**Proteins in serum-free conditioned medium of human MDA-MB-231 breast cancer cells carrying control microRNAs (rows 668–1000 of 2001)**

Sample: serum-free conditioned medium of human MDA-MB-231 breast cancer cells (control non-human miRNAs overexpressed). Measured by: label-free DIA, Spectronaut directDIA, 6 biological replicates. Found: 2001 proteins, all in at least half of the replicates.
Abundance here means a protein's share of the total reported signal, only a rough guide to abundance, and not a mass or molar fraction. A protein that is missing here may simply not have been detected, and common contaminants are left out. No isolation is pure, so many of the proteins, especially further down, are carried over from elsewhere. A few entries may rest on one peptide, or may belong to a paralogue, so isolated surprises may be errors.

GFUS	140 ppm
MYL6	140 ppm
NUDT5	140 ppm, annotated in: nucleus
SEMA4B	130 ppm, annotated in: membrane
DKC1	130 ppm, annotated in: nucleus and nucleolus
ASAH1	130 ppm
VAPA	130 ppm, annotated in: endoplasmic reticulum and cell membrane
ILF2	130 ppm, annotated in: nucleus and nucleolus
PARP1	130 ppm, annotated in: chromosome and nucleus
SFN	130 ppm, annotated in: cytoplasm and nucleus
SGSH	130 ppm, annotated in: lysosome
ATP1A1	130 ppm, annotated in: cell membrane and basolateral cell membrane
PSMD2	130 ppm
HAGH	130 ppm, annotated in: mitochondrion and cytoplasm
BAG3	130 ppm, annotated in: nucleus and cytoplasm
MFGE8	130 ppm, annotated in: membrane and secreted
FBP1	130 ppm
PDXK	130 ppm, annotated in: cytoplasm and cytosol
ACYP1	130 ppm
ALDH9A1	130 ppm, annotated in: cytoplasm and cytosol
SIL1	130 ppm, annotated in: endoplasmic reticulum
SIPA1	130 ppm, annotated in: nucleus and cytoplasm
FH	130 ppm, annotated in: mitochondrion and cytoplasm
AKR1A1	130 ppm, annotated in: cytoplasm and cytosol
MACROH2A1	130 ppm, annotated in: nucleus and chromosome
RPL6	130 ppm, annotated in: cytoplasm and cytosol
COPZ1	130 ppm, annotated in: cytoplasm and Golgi
NONO	130 ppm, annotated in: nucleus and nucleolus
PAFAH1B1	130 ppm, annotated in: cytoplasm and cytoskeleton
RPS6	130 ppm, annotated in: cytoplasm and nucleus
MAP1B	130 ppm, annotated in: cytoplasm and cytoskeleton
LTBP4	130 ppm, annotated in: secreted and extracellular space
CHST11	130 ppm, annotated in: Golgi
PTPN11	130 ppm, annotated in: cytoplasm and nucleus
ITGA6	130 ppm, annotated in: cell membrane
PRMT1	130 ppm, annotated in: nucleus and nucleoplasm
AP1B1	130 ppm, annotated in: Golgi and cytoplasmic vesicle
UCHL3	130 ppm, annotated in: cytoplasm
THOP1	130 ppm, annotated in: cytoplasm
CALD1	130 ppm
RPL34	120 ppm, annotated in: cytoplasm and cytosol
MATN3	120 ppm, annotated in: secreted
ARPC1A	120 ppm, annotated in: cytoplasm and cytoskeleton
EFNA1	120 ppm, annotated in: cell membrane and secreted
PSMC1	120 ppm, annotated in: cytoplasm and nucleus
OSTF1	120 ppm, annotated in: cytoplasm
RPL11	120 ppm, annotated in: nucleus and nucleolus
XPNPEP1	120 ppm, annotated in: cytoplasm and cytosol
RPL4	120 ppm, annotated in: cytoplasm
SARS1	120 ppm, annotated in: cytoplasm and nucleus
EPRS1	120 ppm, annotated in: cytoplasm and cytosol
TSN	120 ppm, annotated in: cytoplasm and nucleus
MCTS1	120 ppm, annotated in: cytoplasm
UAP1	120 ppm, annotated in: cytoplasm and cytosol
ENSA	120 ppm, annotated in: cytoplasm
GNPDA1	120 ppm, annotated in: cytoplasm
PPT1	120 ppm, annotated in: lysosome and secreted
UBE2I	120 ppm, annotated in: nucleus and cytoplasm
SMS	120 ppm
EIF2A	120 ppm
COL2A1	120 ppm, annotated in: secreted and extracellular space
PDLIM7	120 ppm, annotated in: cytoplasm and cytoskeleton
PFDN6	120 ppm
ITGB4	120 ppm, annotated in: cell membrane and cell junction
EIF4H	120 ppm, annotated in: cytoplasm and perinuclear region
H2BC12/H2BC5/H2BC4/…	120 ppm, annotated in: nucleus and chromosome
PSPH	120 ppm, annotated in: cytoplasm and cytosol
TINAGL1	120 ppm, annotated in: secreted
S100A16	120 ppm, annotated in: nucleus and nucleolus
PKM	120 ppm
GNB2	120 ppm, annotated in: cytoplasm and perinuclear region
OTUB1	120 ppm, annotated in: cytoplasm
CPPED1	120 ppm, annotated in: cytoplasm
NAA15	120 ppm, annotated in: cytoplasm and nucleus
DHX9	120 ppm, annotated in: nucleus and nucleoplasm
TUBA4A	120 ppm, annotated in: cytoplasm and cytoskeleton
TCOF1	120 ppm, annotated in: nucleus and nucleolus
AP2B1	120 ppm, annotated in: cell membrane and membrane
HNRNPR	120 ppm, annotated in: nucleus and microsome
RAB7A	120 ppm, annotated in: cytoplasmic vesicle and phagosome membrane
EIF1AX	120 ppm, annotated in: cytoplasm
AIDA	120 ppm
SIAE	120 ppm, annotated in: lysosome and cytoplasm
PGP	120 ppm
HMGN1	120 ppm, annotated in: nucleus and cytoplasm
SLC25A6	120 ppm, annotated in: mitochondrion and membrane
PLD3	120 ppm, annotated in: endoplasmic reticulum and lysosome
POSTN	120 ppm, annotated in: Golgi and secreted
SRSF7	120 ppm, annotated in: nucleus and cytoplasm
NOG	120 ppm, annotated in: secreted
ACAA2	120 ppm, annotated in: mitochondrion
GATD3	120 ppm, annotated in: mitochondrion
SERBP1	120 ppm, annotated in: cytoplasm and nucleus
PACSIN2	120 ppm, annotated in: cytoplasm and cytoskeleton
ARG1	110 ppm, annotated in: cytoplasm and cytoplasmic granule
TWF1	110 ppm, annotated in: cytoplasm and cytoskeleton
MAN2B1	110 ppm, annotated in: lysosome
LAMP2	110 ppm, annotated in: lysosome and endosome membrane
CLTB	110 ppm, annotated in: cytoplasmic vesicle membrane and membrane
FBP2	110 ppm, annotated in: cell junction and cytoplasm
RPL7	110 ppm, annotated in: cytoplasm
IFI30	110 ppm, annotated in: secreted and lysosome
LRRC59	110 ppm, annotated in: microsome membrane and endoplasmic reticulum
PSMD14	110 ppm
BSG	110 ppm, annotated in: melanosome and cell membrane
EIF5	110 ppm, annotated in: cytoplasm
DDT	110 ppm, annotated in: cytoplasm
SNRPD1	110 ppm, annotated in: cytoplasm and cytosol
RPL31	110 ppm, annotated in: cytoplasm
SNRPB/SNRPN	110 ppm, annotated in: cytoplasm and cytosol
QSOX2	110 ppm, annotated in: membrane and secreted
RPL17	110 ppm, annotated in: cytoplasm
CCDC80	110 ppm, annotated in: secreted and extracellular space
AP2M1	110 ppm, annotated in: cell membrane and membrane
EIF2S2	110 ppm, annotated in: cytoplasm and cytosol
GALC	110 ppm, annotated in: lysosome
CBX3	110 ppm, annotated in: nucleus
ATRN	110 ppm, annotated in: cell membrane and secreted
HLA-B	110 ppm, annotated in: cell membrane and endoplasmic reticulum
GBP1	110 ppm, annotated in: cytoplasmic vesicle membrane and Golgi
CD151	110 ppm, annotated in: cell membrane
NDST1	110 ppm, annotated in: Golgi
PRSS23	110 ppm, annotated in: secreted
CTSF	110 ppm, annotated in: lysosome
PRNP	110 ppm, annotated in: cell membrane and Golgi
ARF3/ARF1	110 ppm, annotated in: Golgi and cytoplasm
UBE2L3	110 ppm, annotated in: nucleus and cytoplasm
MGAT1	110 ppm, annotated in: Golgi and cytoplasm
EIF3B	110 ppm, annotated in: cytoplasm and stress granule
DRAP1	110 ppm, annotated in: nucleus
PFAS	110 ppm, annotated in: cytoplasm
KPNA4	110 ppm, annotated in: cytoplasm and nucleus
PSMB9	110 ppm, annotated in: cytoplasm and nucleus
SRM	110 ppm
CCDC25	110 ppm, annotated in: cell membrane and endomembrane system
SEMA3C	110 ppm, annotated in: secreted
CSRP1	110 ppm, annotated in: nucleus
MDK	110 ppm, annotated in: secreted
PSMD9	110 ppm
CAPRIN1	110 ppm, annotated in: cytoplasm and cytoplasmic ribonucleoprotein granule
QARS1	100 ppm, annotated in: cytoplasm and cytosol
UBE2M	100 ppm
PSMB3	100 ppm, annotated in: cytoplasm and nucleus
LAMB3	100 ppm, annotated in: secreted and extracellular space
EIF4A2	100 ppm
FSCN1	100 ppm, annotated in: cytoplasm and cytosol
IARS1	100 ppm, annotated in: cytoplasm and cytosol
ALYREF	100 ppm, annotated in: nucleus and cytoplasm
PCBP2	100 ppm, annotated in: nucleus and cytoplasm
CRIM1	100 ppm, annotated in: secreted and cell membrane
PVR	100 ppm, annotated in: cell membrane and secreted
FUBP1	100 ppm, annotated in: nucleus
XPO7	100 ppm, annotated in: cytoplasm and nucleus
RPL35A	100 ppm, annotated in: cytoplasm
CNN3	100 ppm
GSTM1	100 ppm, annotated in: cytoplasm
BCAM	100 ppm, annotated in: cell membrane
EIF3D	100 ppm, annotated in: cytoplasm
NASP	100 ppm, annotated in: cytoplasm and nucleus
NNMT	100 ppm, annotated in: cytoplasm
SNU13	100 ppm
CDC42	100 ppm, annotated in: cell membrane and cytoplasm
CFI	100 ppm, found in 5 of 6, annotated in: secreted and extracellular space
CD55	100 ppm, annotated in: cell membrane and secreted
API5	99 ppm, annotated in: nucleus and cytoplasm
CDH4	99 ppm, annotated in: cell membrane
COL3A1	99 ppm, annotated in: secreted and extracellular space
PLA2G15	99 ppm, annotated in: lysosome and secreted
ME1	99 ppm, annotated in: cytoplasm
AP3B1	98 ppm, annotated in: cytoplasmic vesicle and clathrin-coated vesicle membrane
EIF3G	98 ppm, annotated in: cytoplasm and nucleus
RAD23A	98 ppm, annotated in: nucleus
CCDC124	98 ppm, annotated in: cytoplasm and cytoskeleton
TES	98 ppm, annotated in: cytoplasm and cell junction
RUVBL2	98 ppm, annotated in: nucleus and nucleoplasm
PREP	97 ppm, annotated in: cytoplasm
RPS13	97 ppm, annotated in: cytoplasm and nucleus
BPNT1	96 ppm
LANCL1	96 ppm, annotated in: cytoplasm and cell membrane
SNX6	96 ppm, annotated in: early endosome and early endosome membrane
PPP1R14B	95 ppm, annotated in: cytoplasm
SUGT1	95 ppm, annotated in: cytoplasm and nucleus
PCBD1	95 ppm, annotated in: cytoplasm and nucleus
TWSG1	95 ppm, annotated in: secreted
PIN4	95 ppm, annotated in: nucleus and nucleolus
RTN4	94 ppm, annotated in: endoplasmic reticulum and cell membrane
RPL26	94 ppm, annotated in: cytoplasm
GRPEL1	94 ppm, annotated in: mitochondrion
HK1	94 ppm, annotated in: mitochondrion and cytoplasm
HNRNPK	94 ppm, annotated in: cytoplasm and nucleus
DPYS	93 ppm
EIF4A3	92 ppm, annotated in: nucleus and cytoplasm
KHDRBS1	92 ppm, annotated in: nucleus and cytoplasm
AP2S1	92 ppm, annotated in: cell membrane and membrane
MAN2A1	92 ppm, annotated in: Golgi
LAYN	92 ppm
GALNT7	92 ppm, annotated in: Golgi
DEK	92 ppm, annotated in: nucleus
HNRNPUL2	92 ppm, annotated in: nucleus
DCPS	91 ppm, annotated in: cytoplasm and nucleus
PPM1F	91 ppm
GLA	91 ppm, annotated in: lysosome
PPA2	91 ppm, annotated in: mitochondrion
FKBP4	91 ppm, annotated in: cytoplasm and cytosol
WARS1	91 ppm, annotated in: cytoplasm
EIF3I	91 ppm, annotated in: cytoplasm
DNAJC8	91 ppm, annotated in: nucleus
PODXL	90 ppm, annotated in: apical cell membrane and cell projection
UBAP2L	90 ppm, annotated in: nucleus and chromosome
HNRNPL	90 ppm, annotated in: nucleus and nucleoplasm
LMNB1	90 ppm, annotated in: nucleus
NUCB1	90 ppm, annotated in: Golgi and cytoplasm
PSMB8	89 ppm, annotated in: cytoplasm and nucleus
HMBS	89 ppm, annotated in: cytoplasm and cytosol
TXNDC5	89 ppm, annotated in: endoplasmic reticulum
FBN1	89 ppm, annotated in: secreted and extracellular space
PLCB3	89 ppm, annotated in: cytoplasm and membrane
ECHS1	89 ppm, annotated in: mitochondrion
NAGK	88 ppm
ABHD14B	88 ppm, annotated in: cytoplasm and nucleus
RAP1B	88 ppm, annotated in: cell membrane and cytoplasm
LRRC47	88 ppm
CD44	88 ppm, annotated in: cell membrane and cell projection
ARHGAP1	88 ppm, annotated in: cytoplasm
CPNE1	88 ppm, annotated in: nucleus and cytoplasm
SLC16A3	88 ppm, annotated in: cell membrane and basolateral cell membrane
SLC1A5	88 ppm, annotated in: cell membrane and melanosome
ERP29	87 ppm, annotated in: endoplasmic reticulum and melanosome
PTPRS	87 ppm, annotated in: cell membrane and cell projection
UBLCP1	87 ppm, annotated in: nucleus
NHERF1	86 ppm, annotated in: cytoplasm and apical cell membrane
RBBP4	86 ppm, annotated in: nucleus and chromosome
ACOT1	86 ppm, annotated in: cytoplasm and cytosol
CYRIB	86 ppm, annotated in: membrane and mitochondrion
CAT	86 ppm, annotated in: peroxisome
XRCC5	85 ppm, annotated in: nucleus and nucleolus
EWSR1	85 ppm, annotated in: nucleus and cytoplasm
VARS1	85 ppm
CIRBP	85 ppm
SRSF6	84 ppm, annotated in: nucleus
PRPF19	84 ppm, annotated in: nucleus and nucleoplasm
NRDC	84 ppm, annotated in: mitochondrion and cell projection
DDX5	84 ppm, annotated in: nucleus and nucleolus
IARS2	84 ppm, annotated in: mitochondrion
AARS1	83 ppm, annotated in: cytoplasm and nucleus
C11orf68	83 ppm
TPD52L2	83 ppm
PSMD1	82 ppm
MAGOH	82 ppm, found in 5 of 6, annotated in: nucleus and cytoplasm
CREBZF	82 ppm, annotated in: nucleus
CAVIN1	82 ppm, annotated in: membrane and caveola
ARF4	82 ppm, annotated in: Golgi and membrane
PSMC3	82 ppm, annotated in: cytoplasm and nucleus
PSMC4	82 ppm, annotated in: cytoplasm and nucleus
ROCK2	82 ppm, annotated in: cytoplasm and cell membrane
NIT2	81 ppm, annotated in: cytoplasm
RBBP9	81 ppm
KTN1	81 ppm, annotated in: endoplasmic reticulum
AKR1C3	81 ppm, annotated in: cytoplasm
RPS9	81 ppm, annotated in: cytoplasm and nucleus
MATR3	81 ppm, annotated in: nucleus
CA13	80 ppm
CALU	80 ppm, annotated in: endoplasmic reticulum and Golgi
VWA1	80 ppm, annotated in: secreted and extracellular space
ACOT7	80 ppm, annotated in: cytoplasm and cytosol
PPIH	80 ppm, annotated in: nucleus and cytoplasm
PNPO	79 ppm
RPS11	79 ppm, annotated in: cytoplasm and nucleus
RPL13A	79 ppm, annotated in: cytoplasm
SEPTIN2	79 ppm, annotated in: cytoplasm and cytoskeleton
CTPS1	79 ppm, annotated in: cytoplasm and cytosol
SRGN	79 ppm, annotated in: cytoplasmic granule and cytolytic granule
KIFBP	78 ppm, annotated in: cytoplasm and cytoskeleton
LUC7L2	78 ppm, annotated in: nucleus and nucleoplasm
RPS14	78 ppm, annotated in: cytoplasm and nucleus
PFDN2	78 ppm, annotated in: nucleus and cytoplasm
H3BN98 40S ribosomal protein S15a	78 ppm
ADH5	78 ppm, annotated in: cytoplasm
BAG6	78 ppm, annotated in: cytoplasm and cytosol
ACY1	78 ppm, annotated in: cytoplasm
SRP14	78 ppm, annotated in: cytoplasm
SNX3	78 ppm, annotated in: early endosome and cytoplasmic vesicle
CRK	77 ppm, annotated in: cytoplasm and cell membrane
MTDH	77 ppm, annotated in: endoplasmic reticulum and nucleus
EIF3H	77 ppm, annotated in: cytoplasm
GNPTG	77 ppm, annotated in: secreted and Golgi
EIF3K	77 ppm, annotated in: nucleus and cytoplasm
CD46	77 ppm, annotated in: cytoplasmic vesicle and secretory vesicle
POLE3	77 ppm, found in 5 of 6, annotated in: nucleus
CSF1	76 ppm, annotated in: cell membrane and secreted
POLR2E	76 ppm, annotated in: nucleus and nucleolus
EML4	76 ppm, annotated in: cytoplasm and cytoskeleton
SNRNP70	76 ppm, annotated in: nucleus and nucleoplasm
NUDT3	76 ppm, annotated in: cytoplasm and nucleus
ZNF207	76 ppm, annotated in: nucleus and chromosome
CCS	76 ppm, annotated in: cytoplasm
HS6ST1	76 ppm, annotated in: membrane
GMPS	75 ppm, annotated in: cytoplasm and cytosol
RPL27A	75 ppm, annotated in: cytoplasm
TMEM132A	75 ppm, annotated in: Golgi and endoplasmic reticulum
EIF3E	75 ppm, annotated in: cytoplasm and nucleus
AAMDC	75 ppm, annotated in: cytoplasm
RUVBL1	75 ppm, annotated in: nucleus and nucleoplasm
ADPRS	75 ppm, annotated in: nucleus and cytoplasm
RAB5A	75 ppm, annotated in: cell membrane and early endosome membrane
SEMA6B	74 ppm, annotated in: cell membrane
RPS2	74 ppm, annotated in: cytoplasm and nucleus
RPS4X	74 ppm, annotated in: cytoplasm and nucleus
LSM6	74 ppm, annotated in: cytoplasm and nucleus
EEF1E1	74 ppm, annotated in: cytoplasm and cytosol
TNC	73 ppm, annotated in: secreted and extracellular space
PSMD6	73 ppm
CBLN4	73 ppm, annotated in: secreted and synapse
AZGP1	73 ppm, annotated in: secreted
LARS1	73 ppm, annotated in: cytoplasm
DLG1	73 ppm
SLC7A5	73 ppm, annotated in: apical cell membrane and cell membrane
UROD	72 ppm, annotated in: cytoplasm and cytosol
RABGGTA	72 ppm
HNRNPDL	72 ppm, annotated in: nucleus and cytoplasm
HSPA4L	72 ppm, annotated in: cytoplasm and nucleus
TGFB1	72 ppm, annotated in: secreted and extracellular space
KPNA3	72 ppm, annotated in: cytoplasm and nucleus
RCC2	72 ppm, annotated in: nucleus and nucleolus
DNM2	72 ppm, annotated in: cytoplasm and cytoskeleton
DPP9	71 ppm, annotated in: cytoplasm and cytosol
UPP1	71 ppm
CDK1	71 ppm, annotated in: nucleus and cytoplasm
PNP	71 ppm, annotated in: cytoplasm
NIF3L1	71 ppm, annotated in: cytoplasm and nucleus
CDCP1	71 ppm, annotated in: cell membrane and secreted
RPS21	71 ppm, annotated in: cytoplasm and cytosol
G3BP1	71 ppm, annotated in: cytoplasm and cytosol